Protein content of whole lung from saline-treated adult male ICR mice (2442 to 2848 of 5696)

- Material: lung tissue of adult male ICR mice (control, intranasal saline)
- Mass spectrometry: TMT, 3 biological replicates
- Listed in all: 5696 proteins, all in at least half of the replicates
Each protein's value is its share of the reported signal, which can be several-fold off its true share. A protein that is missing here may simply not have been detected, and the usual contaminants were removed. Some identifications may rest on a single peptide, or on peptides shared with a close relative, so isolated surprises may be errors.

2442. Emc1 – ER membrane protein complex subunit 1  80 ppm
2443. Ppp6r1 – Serine/threonine-protein phosphatase 6 regulatory subunit 1  80 ppm
2444. Mcfd2 – Multiple coagulation factor deficiency protein 2 homolog  80 ppm
2445. Sorl1 – Sortilin-related receptor  80 ppm
2446. Asph – Aspartyl/asparaginyl beta-hydroxylase  80 ppm
2447. Alpl – Alkaline phosphatase, tissue-nonspecific isozyme  80 ppm
2448. Mob4 – MOB-like protein phocein  80 ppm
2449. Enoph1 – Enolase-phosphatase E1  80 ppm
2450. Tmsb10 – Thymosin beta-10  80 ppm
2451. Tial1 – Nucleolysin TIAR  80 ppm
2452. Sort1 – Sortilin  80 ppm
2453. Scd1 – Acyl-CoA desaturase 1  80 ppm
2454. Plscr1 – Phospholipid scramblase 1  80 ppm
2455. Golga4 – Golgin subfamily A member 4  80 ppm
2456. Snx9 – Sorting nexin-9  80 ppm
2457. Hint2 – Adenosine 5'-monophosphoramidase HINT2  80 ppm
2458. Capg – Macrophage-capping protein  79 ppm
2459. Aldh1a7 – Aldehyde dehydrogenase, cytosolic 1  79 ppm
2460. Pmm2 – Phosphomannomutase 2  79 ppm
2461. Tbc1d8b – TBC1 domain family member 8B  79 ppm
2462. Vta1 – Vacuolar protein sorting-associated protein VTA1 homolog  79 ppm
2463. Usp24 – Ubiquitin carboxyl-terminal hydrolase 24  79 ppm
2464. Syvn1 – E3 ubiquitin-protein ligase synoviolin  79 ppm
2465. Vcpip1 – Deubiquitinating protein VCPIP1  79 ppm
2466. Itsn1 – Intersectin-1  79 ppm
2467. Polr2e – DNA-directed RNA polymerases I, II, and III subunit RPABC1  79 ppm
2468. Spon1 – Spondin-1  79 ppm
2469. Aspn – Asporin  79 ppm
2470. Bin2 – Bridging integrator 2  79 ppm
2471. Tnik – Traf2 and NCK-interacting protein kinase  79 ppm
2472. Plin3 – Perilipin-3  79 ppm
2473. Cgnl1 – Cingulin-like protein 1  79 ppm
2474. Nup155 – Nuclear pore complex protein Nup155  79 ppm
2475. Eloa – Elongin-A  79 ppm
2476. Crkl – Crk-like protein  79 ppm
2477. Nsdhl – Sterol-4-alpha-carboxylate 3-dehydrogenase, decarboxylating  79 ppm
2478. Plscr2 – Phospholipid scramblase 2  79 ppm
2479. Trappc13 – Trafficking protein particle complex subunit 13  79 ppm
2480. Eny2 – Transcription and mRNA export factor ENY2  79 ppm
2481. Arih1 – E3 ubiquitin-protein ligase ARIH1  79 ppm
2482. Mtmr2 – Phosphatidylinositol-3,5-bisphosphate 3-phosphatase MTMR2  79 ppm
2483. Hars1 – Histidine--tRNA ligase, cytoplasmic  79 ppm
2484. Gripap1 – GRIP1-associated protein 1  79 ppm
2485. D17h6s53e – Uncharacterized protein C6orf47 homolog  79 ppm
2486. Tom1l2 – TOM1-like protein 2  79 ppm
2487. Mcts1 – Malignant T-cell-amplified sequence 1  79 ppm
2488. Slc2a3 – Solute carrier family 2, facilitated glucose transporter member 3  79 ppm
2489. Arhgef12 – Rho guanine nucleotide exchange factor 12  79 ppm
2490. Gmds – GDP-mannose 4,6 dehydratase  78 ppm
2491. Mapk12 – Mitogen-activated protein kinase 12  78 ppm
2492. Orm2 – Alpha-1-acid glycoprotein 2  78 ppm
2493. Arhgap31 – Rho GTPase-activating protein 31  78 ppm
2494. Timp3 – Metalloproteinase inhibitor 3  78 ppm
2495. Hist1h2af – Histone H2A type 1-F  78 ppm
2496. B4galnt1 – Beta-1,4 N-acetylgalactosaminyltransferase 1  78 ppm
2497. Wdr43 – WD repeat-containing protein 43  78 ppm
2498. Akr1c18 – Aldo-keto reductase family 1 member C18  78 ppm
2499. Ngly1 – Peptide-N(4)-(N-acetyl-beta-glucosaminyl)asparagine amidase  78 ppm
2500. Stk39 – STE20/SPS1-related proline-alanine-rich protein kinase  78 ppm
2501. Fmnl2 – Formin-like protein 2  78 ppm
2502. Glul – Glutamine synthetase  78 ppm
2503. Numa1 – Nuclear mitotic apparatus protein 1  78 ppm
2504. Cpsf3 – Cleavage and polyadenylation specificity factor subunit 3  78 ppm
2505. Dynlrb1 – Dynein light chain roadblock-type 1  78 ppm
2506. Plcb1 – 1-phosphatidylinositol 4,5-bisphosphate phosphodiesterase beta-1  78 ppm
2507. Kpna4 – Importin subunit alpha-3  78 ppm
2508. Dnajb1 – DnaJ homolog subfamily B member 1  78 ppm
2509. Tmem87a – Transmembrane protein 87A  78 ppm
2510. Ugt1a7 – UDP-glucuronosyltransferase 1A7  78 ppm
2511. C8b – Complement component C8 beta chain  78 ppm
2512. Apool – MICOS complex subunit Mic27  78 ppm
2513. Nras – GTPase NRas  78 ppm
2514. Uba3 – NEDD8-activating enzyme E1 catalytic subunit  78 ppm
2515. Ndufa8 – NADH dehydrogenase [ubiquinone] 1 alpha subcomplex subunit 8  78 ppm
2516. Taok1 – Serine/threonine-protein kinase TAO1  78 ppm
2517. Prrc1 – Protein PRRC1  77 ppm
2518. Mcm5 – DNA replication licensing factor MCM5  77 ppm
2519. Ndufb10 – NADH dehydrogenase [ubiquinone] 1 beta subcomplex subunit 10  77 ppm
2520. Pak4 – Serine/threonine-protein kinase PAK 4  77 ppm
2521. Pycr3 – Pyrroline-5-carboxylate reductase 3  77 ppm
2522. Gps1 – COP9 signalosome complex subunit 1  77 ppm
2523. Gbp3 – Guanylate-binding protein 3  77 ppm
2524. Cul5 – Cullin-5  77 ppm
2525. Prpf4 – U4/U6 small nuclear ribonucleoprotein Prp4  77 ppm
2526. Msh5 – MutS protein homolog 5  77 ppm
2527. Abca1 – Phospholipid-transporting ATPase ABCA1  77 ppm
2528. Mta2 – Metastasis-associated protein MTA2  77 ppm
2529. Psmb6 – Proteasome subunit beta type-6  77 ppm
2530. Eps8l1 – Epidermal growth factor receptor kinase substrate 8-like protein 1  77 ppm
2531. Synj1 – Synaptojanin-1  77 ppm
2532. Limd2 – LIM domain-containing protein 2  77 ppm
2533. Ilf2 – Interleukin enhancer-binding factor 2  77 ppm
2534. Aip – AH receptor-interacting protein  77 ppm
2535. Usp5 – Ubiquitin carboxyl-terminal hydrolase 5  77 ppm
2536. Inf2 – Inverted formin-2  77 ppm
2537. Pcyox1 – Prenylcysteine oxidase 1  77 ppm
2538. Chchd6 – MICOS complex subunit Mic25  77 ppm
2539. Wdr13 – WD repeat-containing protein 13  77 ppm
2540. Map2k6 – Dual specificity mitogen-activated protein kinase kinase 6  76 ppm
2541. Myo1f – Unconventional myosin-If  76 ppm
2542. Pds5a – Sister chromatid cohesion protein PDS5 homolog A  76 ppm
2543. Coro7 – Coronin-7  76 ppm
2544. Rsph9 – Radial spoke head protein 9 homolog  76 ppm
2545. Fmo3 – Flavin-containing monooxygenase 3  76 ppm
2546. Sntb1 – Beta-1-syntrophin  76 ppm
2547. Lin7c – Protein lin-7 homolog C  76 ppm
2548. Slc12a4 – Solute carrier family 12 member 4  76 ppm
2549. Slc30a7 – Zinc transporter 7  76 ppm
2550. Pym1 – Partner of Y14 and mago  76 ppm
2551. Ifngr1 – Interferon gamma receptor 1  76 ppm
2552. Smarcc2 – SWI/SNF complex subunit SMARCC2  76 ppm
2553. Dmtn – Dematin  76 ppm
2554. Plek – Pleckstrin  76 ppm
2555. Filip1l – Filamin A-interacting protein 1-like  76 ppm
2556. Map2k3 – Dual specificity mitogen-activated protein kinase kinase 3  76 ppm
2557. Plaa – Phospholipase A-2-activating protein  76 ppm
2558. Pcbp1 – Poly(rC)-binding protein 1  76 ppm
2559. Npc1 – NPC intracellular cholesterol transporter 1  76 ppm
2560. Pdp1 – [Pyruvate dehydrogenase [acetyl-transferring]]-phosphatase 1, mitochondrial  76 ppm
2561. Plscr3 – Phospholipid scramblase 3  76 ppm
2562. Ermp1 – Endoplasmic reticulum metallopeptidase 1  76 ppm
2563. Arhgap44 – Rho GTPase-activating protein 44  75 ppm
2564. Smap2 – Stromal membrane-associated protein 2  75 ppm
2565. Impdh2 – Inosine-5'-monophosphate dehydrogenase 2  75 ppm
2566. Limd1 – LIM domain-containing protein 1  75 ppm
2567. Gstt2 – Glutathione S-transferase theta-2  75 ppm
2568. Cdk5rap3 – CDK5 regulatory subunit-associated protein 3  75 ppm
2569. Ccar2 – Cell cycle and apoptosis regulator protein 2  75 ppm
2570. Ncln – BOS complex subunit NCLN  75 ppm
2571. Pbxip1 – Pre-B-cell leukemia transcription factor-interacting protein 1  75 ppm
2572. Ano1 – Anoctamin-1  75 ppm
2573. Smarca2 – SWI/SNF-related matrix-associated actin-dependent regulator of chromatin subfamily A member 2  75 ppm
2574. Dap – Death-associated protein 1  75 ppm
2575. Ak2 – Adenylate kinase 2, mitochondrial  75 ppm
2576. Osbp – Oxysterol-binding protein 1  75 ppm
2577. Dcun1d2 – DCN1-like protein 2  75 ppm
2578. Gmppb – Mannose-1-phosphate guanylyltransferase catalytic subunit beta  75 ppm
2579. Nfs1 – Cysteine desulfurase  75 ppm
2580. Hdhd2 – Haloacid dehalogenase-like hydrolase domain-containing protein 2  75 ppm
2581. Homer3 – Homer protein homolog 3  75 ppm
2582. Lmcd1 – LIM and cysteine-rich domains protein 1  75 ppm
2583. Prkca – Protein kinase C alpha type  75 ppm
2584. Oat – Ornithine aminotransferase, mitochondrial  74 ppm
2585. Arhgap35 – Rho GTPase-activating protein 35  74 ppm
2586. Sgta – Small glutamine-rich tetratricopeptide repeat-containing protein alpha  74 ppm
2587. Clip2 – CAP-Gly domain-containing linker protein 2  74 ppm
2588. Ero1a – ERO1-like protein alpha  74 ppm
2589. Naa50 – N-alpha-acetyltransferase 50  74 ppm
2590. Igtp – Immunity-related GTPase family M protein 3  74 ppm
2591. Dcps – m7GpppX diphosphatase  74 ppm
2592. Ccdc9 – Coiled-coil domain-containing protein 9  74 ppm
2593. Cars1 – Cysteine--tRNA ligase, cytoplasmic  74 ppm
2594. Ubxn6 – UBX domain-containing protein 6  74 ppm
2595. Cr1l – Complement component receptor 1-like protein  74 ppm
2596. Galnt2 – Polypeptide N-acetylgalactosaminyltransferase 2  74 ppm
2597. Rela – Transcription factor p65  74 ppm
2598. Stx6 – Syntaxin-6  74 ppm
2599. Ak3 – GTP:AMP phosphotransferase AK3, mitochondrial  74 ppm
2600. Rnf114 – E3 ubiquitin-protein ligase RNF114  74 ppm
2601. Arhgef18 – Rho guanine nucleotide exchange factor 18  74 ppm
2602. Hspa12b – Heat shock 70 kDa protein 12B  74 ppm
2603. Ecpas – Proteasome adapter and scaffold protein ECM29  74 ppm
2604. Myo5b – Unconventional myosin-Vb  74 ppm
2605. Golga7 – Golgin subfamily A member 7  74 ppm
2606. Arhgef16 – Rho guanine nucleotide exchange factor 16  74 ppm
2607. Bicd2 – Protein bicaudal D homolog 2  74 ppm
2608. Ubl4a – Ubiquitin-like protein 4A  74 ppm
2609. Arxes1 – Adipocyte-related X-chromosome expressed sequence 1  74 ppm
2610. Fth1 – Ferritin heavy chain  74 ppm
2611. Tinagl1 – Tubulointerstitial nephritis antigen-like  74 ppm
2612. Bnip3l – BCL2/adenovirus E1B 19 kDa protein-interacting protein 3-like  74 ppm
2613. Tomm5 – Mitochondrial import receptor subunit TOM5 homolog  74 ppm
2614. App – Amyloid-beta precursor protein  74 ppm
2615. Ppp2cb – Serine/threonine-protein phosphatase 2A catalytic subunit beta isoform  74 ppm
2616. Cnbp – CCHC-type zinc finger nucleic acid binding protein  74 ppm
2617. Vamp8 – Vesicle-associated membrane protein 8  73 ppm
2618. Vps53 – Vacuolar protein sorting-associated protein 53 homolog  73 ppm
2619. Daam2 – Disheveled-associated activator of morphogenesis 2  73 ppm
2620. Rps28 – Small ribosomal subunit protein eS28  73 ppm
2621. Actl6a – Actin-like protein 6A  73 ppm
2622. Mccc1 – Methylcrotonoyl-CoA carboxylase subunit alpha, mitochondrial  73 ppm
2623. Map6 – Microtubule-associated protein 6  73 ppm
2624. Arsb – Arylsulfatase B  73 ppm
2625. Itgax – Integrin alpha-X  73 ppm
2626. Flt1 – Vascular endothelial growth factor receptor 1  73 ppm
2627. Grpel1 – GrpE protein homolog 1, mitochondrial  73 ppm
2628. Vps33a – Vacuolar protein sorting-associated protein 33A  73 ppm
2629. Mtx1 – Metaxin-1  73 ppm
2630. Cd68 – Macrosialin  73 ppm
2631. Syne1 – Nesprin-1  73 ppm
2632. Mia3 – Transport and Golgi organization protein 1 homolog  73 ppm
2633. Arap1 – Arf-GAP with Rho-GAP domain, ANK repeat and PH domain-containing protein 1  73 ppm
2634. Abcb1a – ATP-dependent translocase ABCB1  73 ppm
2635. Hdgfl3 – Hepatoma-derived growth factor-related protein 3  73 ppm
2636. Mtap – S-methyl-5'-thioadenosine phosphorylase  73 ppm
2637. Me1 – NADP-dependent malic enzyme  73 ppm
2638. Smtn – Smoothelin  73 ppm
2639. Snrpa1 – U2 small nuclear ribonucleoprotein A'  73 ppm
2640. Denr – Density-regulated protein  73 ppm
2641. Ccdc91 – Coiled-coil domain-containing protein 91  73 ppm
2642. Arfgap2 – ADP-ribosylation factor GTPase-activating protein 2  73 ppm
2643. Elmo3 – Engulfment and cell motility protein 3  73 ppm
2644. Kank2 – KN motif and ankyrin repeat domain-containing protein 2  73 ppm
2645. Wnk1 – Serine/threonine-protein kinase WNK1  73 ppm
2646. Fblim1 – Filamin-binding LIM protein 1  73 ppm
2647. Csnk1g2 – Casein kinase I isoform gamma-2  73 ppm
2648. Hsbp1 – Heat shock factor-binding protein 1  73 ppm
2649. Pard3 – Partitioning defective 3 homolog  72 ppm
2650. Dis3l2 – DIS3-like exonuclease 2  72 ppm
2651. Fkbp2 – Peptidyl-prolyl cis-trans isomerase FKBP2  72 ppm
2652. Psmd7 – 26S proteasome non-ATPase regulatory subunit 7  72 ppm
2653. Ykt6 – Synaptobrevin homolog YKT6  72 ppm
2654. Stard13 – StAR-related lipid transfer protein 13  72 ppm
2655. Nosip – Nitric oxide synthase-interacting protein  72 ppm
2656. Q8C3W1 – Uncharacterized protein C1orf198 homolog  72 ppm
2657. Fam114a2 – Protein FAM114A2  72 ppm
2658. Pigt – GPI-anchor transamidase component PIGT  72 ppm
2659. Svil – Supervillin  72 ppm
2660. Ifih1 – Interferon-induced helicase C domain-containing protein 1  72 ppm
2661. Fau – Ubiquitin-like FUBI-ribosomal protein eS30 fusion protein  72 ppm
2662. Mindy2 – Ubiquitin carboxyl-terminal hydrolase MINDY-2  72 ppm
2663. Lrrc45 – Leucine-rich repeat-containing protein 45  72 ppm
2664. Clpx – ATP-dependent clpX-like chaperone, mitochondrial  72 ppm
2665. Ldlrap1 – Low density lipoprotein receptor adapter protein 1  72 ppm
2666. Exoc4 – Exocyst complex component 4  72 ppm
2667. Cybc1 – Cytochrome b-245 chaperone 1  72 ppm
2668. Plin4 – Perilipin-4  72 ppm
2669. Stxbp2 – Syntaxin-binding protein 2  72 ppm
2670. Brk1 – Protein BRICK1  72 ppm
2671. Mon2 – Protein MON2 homolog  72 ppm
2672. Col4a3 – Collagen alpha-3(IV) chain  72 ppm
2673. Evpl – Envoplakin  72 ppm
2674. Chchd3 – MICOS complex subunit Mic19  71 ppm
2675. Ablim3 – Actin-binding LIM protein 3  71 ppm
2676. Ppp1r14c – Protein phosphatase 1 regulatory subunit 14C  71 ppm
2677. Nfatc1 – Nuclear factor of activated T-cells, cytoplasmic 1  71 ppm
2678. Mvp – Major vault protein  71 ppm
2679. Scamp2 – Secretory carrier-associated membrane protein 2  71 ppm
2680. Agt – Angiotensinogen  71 ppm
2681. Parp3 – Protein mono-ADP-ribosyltransferase PARP3  71 ppm
2682. Tek – Angiopoietin-1 receptor  71 ppm
2683. Rcc1 – Regulator of chromosome condensation  71 ppm
2684. Golga2 – Golgin subfamily A member 2  71 ppm
2685. Stim1 – Stromal interaction molecule 1  71 ppm
2686. Pacs1 – Phosphofurin acidic cluster sorting protein 1  71 ppm
2687. Kank4 – KN motif and ankyrin repeat domain-containing protein 4  71 ppm
2688. Raver1 – Ribonucleoprotein PTB-binding 1  71 ppm
2689. Man2b1 – Lysosomal alpha-mannosidase  71 ppm
2690. Smc3 – Structural maintenance of chromosomes protein 3  71 ppm
2691. Plch1 – 1-phosphatidylinositol 4,5-bisphosphate phosphodiesterase eta-1  71 ppm
2692. Rab21 – Ras-related protein Rab-21  71 ppm
2693. Nap1l4 – Nucleosome assembly protein 1-like 4  71 ppm
2694. Arg1 – Arginase-1  71 ppm
2695. Arhgef1 – Rho guanine nucleotide exchange factor 1  71 ppm
2696. Tcaf2 – TRPM8 channel-associated factor 2  71 ppm
2697. Cpm – Carboxypeptidase M  71 ppm
2698. Wfdc2 – WAP four-disulfide core domain protein 2  71 ppm
2699. Htt – Huntingtin  70 ppm
2700. Naxd – ATP-dependent (S)-NAD(P)H-hydrate dehydratase  70 ppm
2701. Epcam – Epithelial cell adhesion molecule  70 ppm
2702. Mtor – Serine/threonine-protein kinase mTOR  70 ppm
2703. Lrba – Lipopolysaccharide-responsive and beige-like anchor protein  70 ppm
2704. Gipc2 – PDZ domain-containing protein GIPC2  70 ppm
2705. Ltbp1 – Latent-transforming growth factor beta-binding protein 1  70 ppm
2706. Arhgap6 – Rho GTPase-activating protein 6  70 ppm
2707. Ttn – Titin  70 ppm
2708. Iscu – Iron-sulfur cluster assembly enzyme ISCU  70 ppm
2709. Hip1r – Huntingtin-interacting protein 1-related protein  70 ppm
2710. Abca3 – Phospholipid-transporting ATPase ABCA3  70 ppm
2711. Atp6v0a1 – V-type proton ATPase 116 kDa subunit a 1  70 ppm
2712. Gpc4 – Glypican-4  70 ppm
2713. Ufl1 – E3 UFM1-protein ligase 1  70 ppm
2714. Mapk9 – Mitogen-activated protein kinase 9  70 ppm
2715. Tax1bp1 – Tax1-binding protein 1 homolog  70 ppm
2716. Bnip2 – BCL2/adenovirus E1B 19 kDa protein-interacting protein 2  70 ppm
2717. Ubqln1 – Ubiquilin-1  70 ppm
2718. Gorasp2 – Golgi reassembly-stacking protein 2  70 ppm
2719. Casp8 – Caspase-8  70 ppm
2720. Scamp3 – Secretory carrier-associated membrane protein 3  70 ppm
2721. Dnajc11 – DnaJ homolog subfamily C member 11  70 ppm
2722. Fabp1 – Fatty acid-binding protein, liver  70 ppm
2723. Rabggta – Geranylgeranyl transferase type-2 subunit alpha  70 ppm
2724. Ppp3r1 – Calcineurin subunit B type 1  70 ppm
2725. Eif3j1 – Eukaryotic translation initiation factor 3 subunit J-A  70 ppm
2726. Dysf – Dysferlin  70 ppm
2727. Eppk1 – Epiplakin  69 ppm
2728. Tgoln1 – Trans-Golgi network integral membrane protein 1  69 ppm
2729. Nelfb – Negative elongation factor B  69 ppm
2730. Sash1 – SAM and SH3 domain-containing protein 1  69 ppm
2731. Atp5me – ATP synthase F(0) complex subunit e, mitochondrial  69 ppm
2732. Smtnl2 – Smoothelin-like protein 2  69 ppm
2733. Ppat – Amidophosphoribosyltransferase  69 ppm
2734. Wbp11 – WW domain-binding protein 11  69 ppm
2735. Pgm2l1 – Glucose 1,6-bisphosphate synthase  69 ppm
2736. Mxra7 – Matrix-remodeling-associated protein 7  69 ppm
2737. Agpat4 – 1-acyl-sn-glycerol-3-phosphate acyltransferase delta  69 ppm
2738. Atg3 – Ubiquitin-like-conjugating enzyme ATG3  69 ppm
2739. Fdps – Farnesyl pyrophosphate synthase  69 ppm
2740. Peak1 – Inactive tyrosine-protein kinase PEAK1  69 ppm
2741. Cenpv – Centromere protein V  69 ppm
2742. Asap1 – Arf-GAP with SH3 domain, ANK repeat and PH domain-containing protein 1  69 ppm
2743. Gigyf2 – GRB10-interacting GYF protein 2  69 ppm
2744. Ndst1 – Bifunctional heparan sulfate N-deacetylase/N-sulfotransferase 1  69 ppm
2745. Ncf4 – Neutrophil cytosol factor 4  69 ppm
2746. Mtm1 – Myotubularin  69 ppm
2747. Myd88 – Myeloid differentiation primary response protein MyD88  69 ppm
2748. Sec22b – Vesicle-trafficking protein SEC22b  69 ppm
2749. Nedd4 – E3 ubiquitin-protein ligase NEDD4  69 ppm
2750. Gtf2f2 – General transcription factor IIF subunit 2  69 ppm
2751. Sema3f – Semaphorin-3F  69 ppm
2752. Hsdl2 – Hydroxysteroid dehydrogenase-like protein 2  69 ppm
2753. Ppme1 – Protein phosphatase methylesterase 1  69 ppm
2754. Spock2 – Testican-2  69 ppm
2755. Lipe – Hormone-sensitive lipase  68 ppm
2756. Rbm14 – RNA-binding protein 14  68 ppm
2757. Emc3 – ER membrane protein complex subunit 3  68 ppm
2758. Tnc – Tenascin  68 ppm
2759. Eif3g – Eukaryotic translation initiation factor 3 subunit G  68 ppm
2760. Gclm – Glutamate--cysteine ligase regulatory subunit  68 ppm
2761. Cdk11b – Cyclin-dependent kinase 11B  68 ppm
2762. Rbm25 – RNA-binding protein 25  68 ppm
2763. Apoo – MICOS complex subunit Mic26  68 ppm
2764. Otud4 – OTU domain-containing protein 4  68 ppm
2765. Vps26b – Vacuolar protein sorting-associated protein 26B  68 ppm
2766. Phldb1 – Pleckstrin homology-like domain family B member 1  68 ppm
2767. Efr3a – Protein EFR3 homolog A  68 ppm
2768. Cyfip1 – Cytoplasmic FMR1-interacting protein 1  68 ppm
2769. Arglu1 – Arginine and glutamate-rich protein 1  68 ppm
2770. Stat6 – Signal transducer and transcription activator 6  68 ppm
2771. Galk2 – N-acetylgalactosamine kinase  68 ppm
2772. Map4k4 – Mitogen-activated protein kinase kinase kinase kinase 4  68 ppm
2773. Eloc – Elongin-C  68 ppm
2774. Atxn2 – Ataxin-2  68 ppm
2775. Fbxo22 – F-box only protein 22  68 ppm
2776. Cxcl15 – C-X-C motif chemokine 15  67 ppm
2777. Parp9 – Protein mono-ADP-ribosyltransferase PARP9  67 ppm
2778. Lifr – Leukemia inhibitory factor receptor  67 ppm
2779. Lage3 – EKC/KEOPS complex subunit Lage3  67 ppm
2780. Nub1 – NEDD8 ultimate buster 1  67 ppm
2781. Acss2 – Acetyl-coenzyme A synthetase, cytoplasmic  67 ppm
2782. Tnpo2 – Transportin-2  67 ppm
2783. Fadd – FAS-associated death domain protein  67 ppm
2784. Rock1 – Rho-associated protein kinase 1  67 ppm
2785. Mogs – Mannosyl-oligosaccharide glucosidase  67 ppm
2786. Rab31 – Ras-related protein Rab-31  67 ppm
2787. Cc2d1b – Coiled-coil and C2 domain-containing protein 1B  67 ppm
2788. Adpgk – ADP-dependent glucokinase  67 ppm
2789. Edf1 – Endothelial differentiation-related factor 1  67 ppm
2790. Naaa – N-acylethanolamine-hydrolyzing acid amidase  67 ppm
2791. Snx33 – Sorting nexin-33  67 ppm
2792. Arl6 – ADP-ribosylation factor-like protein 6  67 ppm
2793. Cpt1a – Carnitine O-palmitoyltransferase 1, liver isoform  67 ppm
2794. Srrm2 – Serine/arginine repetitive matrix protein 2  67 ppm
2795. Mrtfb – Myocardin-related transcription factor B  67 ppm
2796. Smpd2 – Sphingomyelin phosphodiesterase 2  67 ppm
2797. Letmd1 – LETM1 domain-containing protein 1  67 ppm
2798. Osbpl11 – Oxysterol-binding protein-related protein 11  67 ppm
2799. Man1a1 – Mannosyl-oligosaccharide 1,2-alpha-mannosidase IA  67 ppm
2800. Carm1 – Histone-arginine methyltransferase CARM1  67 ppm
2801. Rab22a – Ras-related protein Rab-22A  67 ppm
2802. Nrm – Nurim  67 ppm
2803. Polr2a – DNA-directed RNA polymerase II subunit RPB1  67 ppm
2804. Prpf38b – Pre-mRNA-splicing factor 38B  67 ppm
2805. Ca14 – Carbonic anhydrase 14  67 ppm
2806. Tnfaip8 – Tumor necrosis factor alpha-induced protein 8  67 ppm
2807. Dop1b – Protein DOP1B  67 ppm
2808. Snta1 – Alpha-1-syntrophin  67 ppm
2809. Strn4 – Striatin-4  67 ppm
2810. Arl6ip1 – ADP-ribosylation factor-like protein 6-interacting protein 1  67 ppm
2811. Eif2b5 – Translation initiation factor eIF2B subunit epsilon  67 ppm
2812. Cmtm6 – CKLF-like MARVEL transmembrane domain-containing protein 6  67 ppm
2813. Dnajc10 – DnaJ homolog subfamily C member 10  67 ppm
2814. Klkb1 – Plasma kallikrein  66 ppm
2815. Hs2st1 – Heparan sulfate 2-O-sulfotransferase 1  66 ppm
2816. Stx5 – Syntaxin-5  66 ppm
2817. P4ha2 – Prolyl 4-hydroxylase subunit alpha-2  66 ppm
2818. Syap1 – Synapse-associated protein 1  66 ppm
2819. Aspscr1 – Tether containing UBX domain for GLUT4  66 ppm
2820. Entpd5 – Ectonucleoside triphosphate diphosphohydrolase 5  66 ppm
2821. Prpf6 – Pre-mRNA-processing factor 6  66 ppm
2822. Wdr26 – WD repeat-containing protein 26  66 ppm
2823. Ndufb1 – NADH dehydrogenase [ubiquinone] 1 beta subcomplex subunit 1  66 ppm
2824. Prkcd – Protein kinase C delta type  66 ppm
2825. Crlf3 – Cytokine receptor-like factor 3  66 ppm
2826. Bcap29 – B-cell receptor-associated protein 29  66 ppm
2827. Itgam – Integrin alpha-M  66 ppm
2828. Eno3 – Beta-enolase  66 ppm
2829. Eif3d – Eukaryotic translation initiation factor 3 subunit D  66 ppm
2830. Tmem205 – Transmembrane protein 205  66 ppm
2831. Rnf31 – E3 ubiquitin-protein ligase RNF31  66 ppm
2832. Armc10 – Armadillo repeat-containing protein 10  66 ppm
2833. Dpagt1 – UDP-N-acetylglucosamine--dolichyl-phosphate N-acetylglucosaminephosphotransferase  66 ppm
2834. Cops2 – COP9 signalosome complex subunit 2  66 ppm
2835. Rhbdf2 – Inactive rhomboid protein 2  66 ppm
2836. Nptn – Neuroplastin  66 ppm
2837. Slc12a2 – Solute carrier family 12 member 2  66 ppm
2838. Ephb4 – Ephrin type-B receptor 4  66 ppm
2839. Tmpo – Lamina-associated polypeptide 2, isoforms beta/delta/epsilon/gamma  66 ppm
2840. Exoc6b – Exocyst complex component 6B  66 ppm
2841. Slc12a6 – Solute carrier family 12 member 6  66 ppm
2842. Dock2 – Dedicator of cytokinesis protein 2  66 ppm
2843. Plcg1 – 1-phosphatidylinositol 4,5-bisphosphate phosphodiesterase gamma-1  66 ppm
2844. Ube2z – Ubiquitin-conjugating enzyme E2 Z  66 ppm
2845. Usp8 – Ubiquitin carboxyl-terminal hydrolase 8  66 ppm
2846. Cbr4 – 3-oxoacyl-[acyl-carrier-protein] reductase  66 ppm
2847. G3bp2 – Ras GTPase-activating protein-binding protein 2  65 ppm
2848. Ada – Adenosine deaminase  65 ppm